**TG 20:4_40:3**

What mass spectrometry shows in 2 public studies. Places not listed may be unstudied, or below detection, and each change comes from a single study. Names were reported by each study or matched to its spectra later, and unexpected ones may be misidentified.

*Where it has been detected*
  liver (Mus musculus) | 1 study
  liver tumor (Mus musculus) | 1 study

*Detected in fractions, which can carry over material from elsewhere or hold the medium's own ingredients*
  SH-SY5Y cells, endolysosomes (Homo sapiens) | 1 study

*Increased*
  high fat diet vs control diet, both PBS injected [liver of adult male C57BL/6N mice]: 7.5x (n=4)